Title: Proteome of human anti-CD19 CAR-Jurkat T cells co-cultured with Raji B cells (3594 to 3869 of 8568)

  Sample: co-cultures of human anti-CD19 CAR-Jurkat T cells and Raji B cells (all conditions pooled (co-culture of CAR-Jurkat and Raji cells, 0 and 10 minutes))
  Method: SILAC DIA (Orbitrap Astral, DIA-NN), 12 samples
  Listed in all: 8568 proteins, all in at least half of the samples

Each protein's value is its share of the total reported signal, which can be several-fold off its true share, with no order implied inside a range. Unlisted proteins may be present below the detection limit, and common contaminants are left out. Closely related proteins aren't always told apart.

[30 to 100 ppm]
Symbol,Protein id,Name
AARS2,Q5JTZ9,"Alanine--tRNA ligase, mitochondrial"
ABR,Q12979,Active breakpoint cluster region-related protein
AFDN,P55196,Afadin
ALDH4A1,P30038,"Delta-1-pyrroline-5-carboxylate dehydrogenase, mitochondrial"
AP3M1,Q9Y2T2,AP-3 complex subunit mu-1
AP4E1,Q9UPM8,AP-4 complex subunit epsilon-1
APLF,Q8IW19,Aprataxin and PNK-like factor
ARAF,P10398,Serine/threonine-protein kinase A-Raf
ARB2A,Q8WUF8,Cotranscriptional regulator ARB2A
ARHGEF7,Q14155,Rho guanine nucleotide exchange factor 7
ARL2BP,Q9Y2Y0,ADP-ribosylation factor-like protein 2-binding protein
ARL6IP4,Q66PJ3,ADP-ribosylation factor-like protein 6-interacting protein 4
ASAH1,Q13510,Acid ceramidase
ATP6V1D,Q9Y5K8,V-type proton ATPase subunit D
AURKB,Q96GD4,Aurora kinase B
BABAM2,Q9NXR7,BRISC and BRCA1-A complex member 2
BARD1,Q99728,BRCA1-associated RING domain protein 1
BCKDHA,P12694,"2-oxoisovalerate dehydrogenase subunit alpha, mitochondrial"
BCOR,Q6W2J9,BCL-6 corepressor
BICD1,Q96G01,Protein bicaudal D homolog 1
BLOC1S5,Q8TDH9,Biogenesis of lysosome-related organelles complex 1 subunit 5
BMI1,P35226,Polycomb complex protein BMI-1
BRD1,O95696,Bromodomain-containing protein 1
BST2,Q10589,Bone marrow stromal antigen 2
BTAF1,O14981,TATA-binding protein-associated factor 172
C19orf53,Q9UNZ5,Leydig cell tumor 10 kDa protein homolog
CASP6,P55212,Caspase-6
CASP7,P55210,Caspase-7
CASP8,Q14790,Caspase-8
CBFA2T3,O75081,Protein CBFA2T3
CBL,P22681,E3 ubiquitin-protein ligase CBL
CCDC117,Q8IWD4,Coiled-coil domain-containing protein 117
CCDC51,Q96ER9,Mitochondrial potassium channel
CCNB1,P14635,G2/mitotic-specific cyclin-B1
CD2,P06729,T-cell surface antigen CD2
CD48,P09326,CD48 antigen
CDCA7L,Q96GN5,Cell division cycle-associated 7-like protein
CDK7,P50613,Cyclin-dependent kinase 7
CENPE,Q02224,Centromere-associated protein E
CERS6,Q6ZMG9,Ceramide synthase 6
CERT1,Q9Y5P4,Ceramide transfer protein
CHCHD1,Q96BP2,Small ribosomal subunit protein mS37
CHCHD6,Q9BRQ6,MICOS complex subunit MIC25
CHID1,Q9BWS9,Chitinase domain-containing protein 1
CHMP6,Q96FZ7,Charged multivesicular body protein 6
CHURC1,Q8WUH1,Protein Churchill
CIAO3,Q9H6Q4,Cytosolic iron-sulfur assembly component 3
CLCC1,Q96S66,Chloride channel CLIC-like protein 1
CMSS1,Q9BQ75,Protein CMSS1
CNOT11,Q9UKZ1,CCR4-NOT transcription complex subunit 11
CNOT9,Q92600,CCR4-NOT transcription complex subunit 9
COG4,Q9H9E3,Conserved oligomeric Golgi complex subunit 4
COPS7B,Q9H9Q2,COP9 signalosome complex subunit 7b
COQ9,O75208,"Ubiquinone biosynthesis protein COQ9, mitochondrial"
CXXC1,Q9P0U4,CXXC-type zinc finger protein 1
CYBB,P04839,NADPH oxidase 2
DCAF13,Q9NV06,DDB1- and CUL4-associated factor 13
DCAF6,Q58WW2,DDB1- and CUL4-associated factor 6
DCP1A,Q9NPI6,mRNA-decapping enzyme 1A
DDHD2,O94830,Triacylglycerol hydrolase DDHD2
DDX60,Q8IY21,Probable ATP-dependent RNA helicase DDX60
DEPDC5,O75140,GATOR1 complex protein DEPDC5
DHRS4,Q9BTZ2,Dehydrogenase/reductase SDR family member 4
DIABLO,Q9NR28,Diablo IAP-binding mitochondrial protein
DMAP1,Q9NPF5,DNA methyltransferase 1-associated protein 1
DMD,P11532,Dystrophin
DNAH6,Q9C0G6,Dynein axonemal heavy chain 6
DNMBP,Q6XZF7,Dynamin-binding protein
DOCK8,Q8NF50,Dedicator of cytokinesis protein 8
DOK3,Q7L591,Docking protein 3
DPH2,Q9BQC3,2-(3-amino-3-carboxypropyl)histidine synthase subunit 2
DYM,Q7RTS9,Dymeclin
DYNLT1,P63172,Dynein light chain Tctex-type 1
EED,O75530,Polycomb protein EED
EIF2B3,Q9NR50,Translation initiation factor eIF2B subunit gamma
ENOSF1,Q7L5Y1,Mitochondrial enolase superfamily member 1
ERCC6L,Q2NKX8,DNA excision repair protein ERCC-6-like
ERG28,Q9UKR5,Ergosterol biosynthetic protein 28 homolog
ESCO2,Q56NI9,N-acetyltransferase ESCO2
EXOC6B,Q9Y2D4,Exocyst complex component 6B
FAM114A2,Q9NRY5,Protein FAM114A2
FAM91A1,Q658Y4,Protein FAM91A1
FBXL18,Q96ME1,F-box/LRR-repeat protein 18
FBXO22,Q8NEZ5,F-box only protein 22
FOCAD,Q5VW36,Focadhesin
GDAP2,Q9NXN4,Ganglioside-induced differentiation-associated protein 2
GGPS1,O95749,Geranylgeranyl pyrophosphate synthase
GINS1,Q14691,DNA replication complex GINS protein PSF1
GLA,P06280,Alpha-galactosidase A
GNL2,Q13823,Nucleolar GTP-binding protein 2
GRAMD4,Q6IC98,GRAM domain-containing protein 4
GSPT2,Q8IYD1,Eukaryotic peptide chain release factor GTP-binding subunit ERF3B
GTF2A2,P52657,Transcription initiation factor IIA subunit 2
GTF2E2,P29084,Transcription initiation factor IIE subunit beta
GTF3C2,Q8WUA4,General transcription factor 3C polypeptide 2
GTF3C3,Q9Y5Q9,General transcription factor 3C polypeptide 3
HAUS4,Q9H6D7,HAUS augmin-like complex subunit 4
HAX1,O00165,HCLS1-associated protein X-1
HDGFL3,Q9Y3E1,Hepatoma-derived growth factor-related protein 3
HEATR5B,Q9P2D3,HEAT repeat-containing protein 5B
HEBP2,Q9Y5Z4,Heme-binding protein 2
HERC5,Q9UII4,E3 ISG15--protein ligase HERC5
HEXA,P06865,Beta-hexosaminidase subunit alpha
HGH1,Q9BTY7,Protein HGH1 homolog
HIVEP2,P31629,Transcription factor HIVEP2
HLA-DMB,P28068,"HLA class II histocompatibility antigen, DM beta chain"
HYPK,Q9NX55,Huntingtin-interacting protein K
ICMT,O60725,Protein-S-isoprenylcysteine O-methyltransferase
ILK,Q13418,Scaffold protein ILK
ILVBL,A1L0T0,2-hydroxyacyl-CoA lyase 2
INTS7,Q9NVH2,Integrator complex subunit 7
INTS9,Q9NV88,Integrator complex subunit 9
ITGA6,P23229,Integrin alpha-6
ITPK1,Q13572,Inositol-tetrakisphosphate 1-kinase
KEAP1,Q14145,Kelch-like ECH-associated protein 1
KMT2D,O14686,Histone-lysine N-methyltransferase 2D
LEMD3,Q9Y2U8,Inner nuclear membrane protein Man1
LIG4,P49917,DNA ligase 4
LMO7,Q8WWI1,LIM domain only protein 7
LRRC20,Q8TCA0,Leucine-rich repeat-containing protein 20
MAGED1,Q9Y5V3,Melanoma-associated antigen D1
MAIP1,Q8WWC4,"m-AAA protease-interacting protein 1, mitochondrial"
METTL13,Q8N6R0,eEF1A lysine and N-terminal methyltransferase
METTL5,Q9NRN9,rRNA N(6)-adenosine-methyltransferase METTL5
MEX3A,A1L020,RNA-binding protein MEX3A
MLYCD,O95822,"Malonyl-CoA decarboxylase, mitochondrial"
MMAB,Q96EY8,Corrinoid adenosyltransferase MMAB
MMS22L,Q6ZRQ5,Protein MMS22-like
MPHOSPH8,Q99549,M-phase phosphoprotein 8
MPI,P34949,Mannose-6-phosphate isomerase
MRPL27,Q9P0M9,Large ribosomal subunit protein bL27m
MYB,P10242,Transcriptional activator Myb
NAA40,Q86UY6,N-alpha-acetyltransferase 40
NAA80,Q93015,N-alpha-acetyltransferase 80
NCDN,Q9UBB6,Neurochondrin
NCOR2,Q9Y618,Nuclear receptor corepressor 2
NCSTN,Q92542,Nicastrin
NDRG2,Q9UN36,Protein NDRG2
NDUFB9,Q9Y6M9,NADH dehydrogenase [ubiquinone] 1 beta subcomplex subunit 9
NELFA,Q9H3P2,Negative elongation factor A
NELFB,Q8WX92,Negative elongation factor B
NFX1,Q12986,Transcriptional repressor NF-X1
NFXL1,Q6ZNB6,NF-X1-type zinc finger protein NFXL1
NHERF2,Q15599,Na(+)/H(+) exchange regulatory cofactor NHE-RF2
NIBAN1,Q9BZQ8,Protein Niban 1
NMRAL1,Q9HBL8,NmrA-like family domain-containing protein 1
NOP53,Q9NZM5,Ribosome biogenesis protein NOP53
NOTCH3,Q9UM47,Neurogenic locus notch homolog protein 3
NSL1,Q96IY1,Kinetochore-associated protein NSL1 homolog
NSRP1,Q9H0G5,Nuclear speckle splicing regulatory protein 1
NT5DC2,Q9H857,5'-nucleotidase domain-containing protein 2
NUDT16L1,Q9BRJ7,Tudor-interacting repair regulator protein
NUP35,Q8NFH5,Nucleoporin NUP35
NXN,Q6DKJ4,Nucleoredoxin
OS9,Q13438,Protein OS-9
PAIP2,Q9BPZ3,Polyadenylate-binding protein-interacting protein 2
PANK4,Q9NVE7,4'-phosphopantetheine phosphatase
PARVG,Q9HBI0,Gamma-parvin
PCYOX1,Q9UHG3,Prenylcysteine oxidase 1
PCYT1A,P49585,Choline-phosphate cytidylyltransferase A
PDE6D,O43924,"Retinal rod rhodopsin-sensitive cGMP 3',5'-cyclic phosphodiesterase subunit delta"
PDF,Q9HBH1,"Peptide deformylase, mitochondrial"
PDK3,Q15120,"[Pyruvate dehydrogenase (acetyl-transferring)] kinase isozyme 3, mitochondrial"
PELO,Q9BRX2,Protein pelota homolog
PFDN4,Q9NQP4,Prefoldin subunit 4
PGM3,O95394,Phosphoacetylglucosamine mutase
PHF12,Q96QT6,PHD finger protein 12
PHF23,Q9BUL5,PHD finger protein 23
PIK3C2A,O00443,Phosphatidylinositol 4-phosphate 3-kinase C2 domain-containing subunit alpha
PIK3CD,O00329,"Phosphatidylinositol 4,5-bisphosphate 3-kinase catalytic subunit delta isoform"
PIK3R4,Q99570,Phosphoinositide 3-kinase regulatory subunit 4
PLP2,Q04941,Proteolipid protein 2
POLR1E,Q9GZS1,DNA-directed RNA polymerase I subunit RPA49
POLR2G,P62487,DNA-directed RNA polymerase II subunit RPB7
POU2F1,P14859,"POU domain, class 2, transcription factor 1"
POU2F2,P09086,"POU domain, class 2, transcription factor 2"
PPIL3,Q9H2H8,Peptidyl-prolyl cis-trans isomerase-like 3
PPP3R1,P63098,Calcineurin subunit B type 1
PPWD1,Q96BP3,Peptidylprolyl isomerase domain and WD repeat-containing protein 1
PTCD1,O75127,"Pentatricopeptide repeat-containing protein 1, mitochondrial"
PTK2B,Q14289,Protein-tyrosine kinase 2-beta
QDPR,P09417,Dihydropteridine reductase
R3HCC1,Q9Y3T6,R3H and coiled-coil domain-containing protein 1
RAB4B,P61018,Ras-related protein Rab-4B
RABGGTB,P53611,Geranylgeranyl transferase type-2 subunit beta
RABL6,Q3YEC7,Rab-like protein 6
RANBP6,O60518,Ran-binding protein 6
RASSF5,Q8WWW0,Ras association domain-containing protein 5
RBM15,Q96T37,RNA-binding protein 15
RBM41,Q96IZ5,RNA-binding protein 41
RDH13,Q8NBN7,Retinol dehydrogenase 13
RELCH,Q9P260,RAB11-binding protein RELCH
RFX5,P48382,DNA-binding protein RFX5
RGS3,P49796,Regulator of G-protein signaling 3
RHOT1,Q8IXI2,Mitochondrial Rho GTPase 1
RHOT2,Q8IXI1,Mitochondrial Rho GTPase 2
ROMO1,P60602,Reactive oxygen species modulator 1
RPP38,P78345,Ribonuclease P protein subunit p38
RPRD1A,Q96P16,Regulation of nuclear pre-mRNA domain-containing protein 1A
RRAGC,Q9HB90,Ras-related GTP-binding protein C
RRM2B,Q7LG56,Ribonucleoside-diphosphate reductase subunit M2 B
SCRN1,Q12765,Secernin-1
SEC24A,O95486,Protein transport protein Sec24A
SGPL1,O95470,Sphingosine-1-phosphate lyase 1
SHC1,P29353,SHC-transforming protein 1
SHPRH,Q149N8,E3 ubiquitin-protein ligase SHPRH
SIK3,Q9Y2K2,Serine/threonine-protein kinase SIK3
SLC19A1,P41440,Reduced folate transporter
SLC25A13,Q9UJS0,"Electrogenic aspartate/glutamate antiporter SLC25A13, mitochondrial"
SLTM,Q9NWH9,SAFB-like transcription modulator
SMN1,Q16637,Survival motor neuron protein
SNAP29,O95721,Synaptosomal-associated protein 29
SNX17,Q15036,Sorting nexin-17
SNX29,Q8TEQ0,Sorting nexin-29
SQLE,Q14534,Squalene monooxygenase
SSU72,Q9NP77,RNA polymerase II subunit A C-terminal domain phosphatase SSU72
STAM,Q92783,Signal transducing adapter molecule 1
STAM2,O75886,Signal transducing adapter molecule 2
STK38L,Q9Y2H1,Serine/threonine-protein kinase 38-like
SUGP1,Q8IWZ8,SURP and G-patch domain-containing protein 1
SURF1,Q15526,Surfeit locus protein 1
SUZ12,Q15022,Polycomb protein SUZ12
TACO1,Q9BSH4,Translational activator of cytochrome c oxidase 1
TAF1C,Q15572,TATA box-binding protein-associated factor RNA polymerase I subunit C
TBC1D10B,Q4KMP7,TBC1 domain family member 10B
TBC1D3E,A0A087X179,TBC1 domain family member 3E
THAP11,Q96EK4,THAP domain-containing protein 11
THG1L,Q9NWX6,Probable tRNA(His) guanylyltransferase
TICRR,Q7Z2Z1,Treslin
TIFA,Q96CG3,TRAF-interacting protein with FHA domain-containing protein A
TIMM9,Q9Y5J7,Mitochondrial import inner membrane translocase subunit Tim9
TMED3,Q9Y3Q3,Transmembrane emp24 domain-containing protein 3
TMEM126A,Q9H061,Transmembrane protein 126A
TMEM167A,Q8TBQ9,Protein kish-A
TMEM214,Q6NUQ4,Transmembrane protein 214
TMX4,Q9H1E5,Thioredoxin-related transmembrane protein 4
TNRC6C,Q9HCJ0,Trinucleotide repeat-containing gene 6C protein
TOMM22,Q9NS69,Mitochondrial import receptor subunit TOM22 homolog
TOX4,O94842,TOX high mobility group box family member 4
TRAF3IP3,Q9Y228,TRAF3-interacting JNK-activating modulator
TRAPPC1,Q9Y5R8,Trafficking protein particle complex subunit 1
TRAPPC12,Q8WVT3,Trafficking protein particle complex subunit 12
TRIM33,Q9UPN9,E3 ubiquitin-protein ligase TRIM33
TRMT5,Q32P41,tRNA (guanine(37)-N(1))-methyltransferase
TTC14,Q96N46,Tetratricopeptide repeat protein 14
TTC27,Q6P3X3,Tetratricopeptide repeat protein 27
TTC9C,Q8N5M4,Tetratricopeptide repeat protein 9C
TTF2,Q9UNY4,Transcription termination factor 2
TUBGCP4,Q9UGJ1,Gamma-tubulin complex component 4
TXNL4A,P83876,Thioredoxin-like protein 4A
UBE2C,O00762,Ubiquitin-conjugating enzyme E2 C
UBE2E2,Q96LR5,Ubiquitin-conjugating enzyme E2 E2
UBFD1,O14562,Ubiquitin domain-containing protein UBFD1
UNC13D,Q70J99,Protein unc-13 homolog D
UNK,Q9C0B0,RING finger protein unkempt homolog
USP20,Q9Y2K6,Ubiquitin carboxyl-terminal hydrolase 20
UTP25,Q68CQ4,U3 small nucleolar RNA-associated protein 25 homolog
VAMP3,Q15836,Vesicle-associated membrane protein 3
VMA21,Q3ZAQ7,Vacuolar ATPase assembly integral membrane protein VMA21
VPS13A,Q96RL7,Intermembrane lipid transfer protein VPS13A
VPS36,Q86VN1,Vacuolar protein-sorting-associated protein 36
WDR17,Q8IZU2,WD repeat-containing protein 17
WDR46,O15213,WD repeat-containing protein 46
WDR48,Q8TAF3,WD repeat-containing protein 48
WDR59,Q6PJI9,GATOR2 complex protein WDR59
XAF1,Q6GPH4,XIAP-associated factor 1
YTHDC1,Q96MU7,YTH domain-containing protein 1
ZBTB8OS,Q8IWT0,Protein archease
ZDHHC14,Q8IZN3,Palmitoyltransferase ZDHHC14
ZFYVE16,Q7Z3T8,Zinc finger FYVE domain-containing protein 16
ZMIZ2,Q8NF64,Zinc finger MIZ domain-containing protein 2
ZNF106,Q9H2Y7,Zinc finger protein 106
ZNF330,Q9Y3S2,Zinc finger protein 330
ZNF593,O00488,Zinc finger protein 593
ZNF598,Q86UK7,E3 ubiquitin-protein ligase ZNF598
ZW10,O43264,Centromere/kinetochore protein zw10 homolog